Probable ribose-5-phosphate isomerase 3, chloroplastic (RPI3) in Arabidopsis thaliana

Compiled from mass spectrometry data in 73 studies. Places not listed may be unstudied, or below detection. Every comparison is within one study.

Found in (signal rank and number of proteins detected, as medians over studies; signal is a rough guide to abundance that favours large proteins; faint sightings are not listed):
rosette | #82 of 2500 (5 studies, 77 to 770)
leaf | #100 of 2100 (17 studies, middle half 84 to 140)
whole plant | #170 of 4600 (5 studies, 120 to 210)
shoot | #220 of 4100 (6 studies, 14 to 510)
seedling | #250 of 3900 (20 studies, middle half 100 to 380)
seedling (Arabidopsis thaliana with Actinacidiphila cocklensis) | #220 of 2400 (1 study)
seedling (Arabidopsis thaliana with Actinacidiphila bryophytorum) | #260 of 2400 (1 study)
leaf trichomes | #180 of 940 (1 study)
leaf epidermis | #360 of 3700 (1 study)
leaf epidermis (Arabidopsis thaliana with Fusarium graminearum) | #380 of 3600 (1 study)
seed | #810 of 4600 (2 studies, 490 to 1100)
cultured cells | #1200 of 5100 (2 studies, 730 to 1600)
root | #1300 of 4800 (7 studies, 400 to 2000)
cell suspension culture | #1700 of 4800 (1 study)

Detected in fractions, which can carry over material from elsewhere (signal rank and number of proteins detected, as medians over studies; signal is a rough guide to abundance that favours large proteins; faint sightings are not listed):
leaf, soluble fraction | #88 of 2000 (2 studies, 49 to 130)
leaf apoplast, apoplastic fluid | #100 of 1800 (1 study)
leaf, apoplastic fluid | #110 of 1300 (1 study)
leaf apoplast, apoplastic fluid (Arabidopsis thaliana with Albugo laibachii) | #180 of 2000 (1 study)
seed, polysomes | #340 of 5300 (1 study)
leaf, membranes | #330 of 2600 (1 study)
leaf apoplast, apoplastic fluid (Arabidopsis thaliana with Albugo candida) | #310 of 2000 (1 study)
leaf, chloroplasts | #260 of 1400 (1 study)
hypocotyl, cytosol | #430 of 2900 (1 study)
seed, monosomes | #650 of 6300 (1 study)
cell suspension culture, soluble fraction | #680 of 6000 (1 study)
cotyledon, soluble fraction | #380 of 1800 (1 study)
leaf, ammonium sulfate fraction | #350 of 1300 (1 study)
shoot, thylakoids | #690 of 2600 (1 study)
chloroplasts | #890 of 3700 (1 study)

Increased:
cold acclimation vs non-acclimated — apoplastic cell wall-associated proteins extracted with CaCl2 from rosettes of Arabidopsis thaliana accession Col-0 — 1.8× (n=4)
72 h vs 48 h after imbibition — seeds of Arabidopsis thaliana Col-0 — 2.6× (n=3)
24 h white light vs 0 h (etiolated) — whole seedlings of Arabidopsis thaliana Col-0 grown 3 days in the dark — 3.4× (n=3)
48 h white light vs 0 h (etiolated) — whole seedlings of Arabidopsis thaliana Col-0 grown 3 days in the dark — 5.5× (n=3)
72 h white light vs 0 h (etiolated) — whole seedlings of Arabidopsis thaliana Col-0 grown 3 days in the dark — 5.6× (n=3)
96 h white light vs 0 h (etiolated) — whole seedlings of Arabidopsis thaliana Col-0 grown 3 days in the dark — 4.7× (n=3)
light-grown vs dark-grown — Arabidopsis thaliana cell suspension cultures — 1.7× (n=4)

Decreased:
26 h vs 6 h after imbibition — seeds of Arabidopsis thaliana Col-0 — 3.6× (n=3)
bpg2 mutant with heterozygous uS10c deletion vs wild type — 3-day-old Arabidopsis thaliana seedlings — 1.7× (n=3)
lincomycin vs untreated, in Col-0 — 6-day-old Arabidopsis thaliana Col-0 seedlings — 6.6× (n=3)
lincomycin vs untreated, in gun1-102 mutant — 6-day-old Arabidopsis thaliana gun1-102 mutant seedlings — 4.3× (n=3)
nitrogen starvation vs control with nitrogen — Arabidopsis thaliana Col-0 plants — 1.7× (n=4)
nitrogen starvation vs control with nitrogen, in atg5 knockout — Arabidopsis thaliana plants — 2.2× (n=4)
nitrogen starvation vs control with nitrogen, in atg7 knockout — Arabidopsis thaliana plants — 1.9× (n=4)
nitrogen starvation vs control with nitrogen, in atg8 nine-gene mutant — Arabidopsis thaliana plants — 1.9× (n=4)

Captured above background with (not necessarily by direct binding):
GFP-FREE1 pull-down vs GFP alone — anti-GFP pull-downs from Arabidopsis thaliana seedlings — quantified only in GFP-FREE1 (n=3)
AP-3β-GFP pull-down vs GFP alone — anti-GFP pull-downs from 7-day-old Arabidopsis thaliana seedlings expressing AP-3β-GFP vs anti-GFP pull-downs from 7-day-old Arabidopsis thaliana seedlings expressing GFP — quantified only in AP-3β-GFP (n=2)
RGA-TurboID pull-down vs GFP-TurboID control — streptavidin pull-downs from Arabidopsis thaliana seedlings expressing RGA-TurboID vs streptavidin pull-downs from Arabidopsis thaliana seedlings expressing GFP-TurboID — 2.3× (n=3)

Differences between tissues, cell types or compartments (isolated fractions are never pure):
purified trichomes vs trichome-depleted leaf — Arabidopsis thaliana — 8.9× lower (n=4)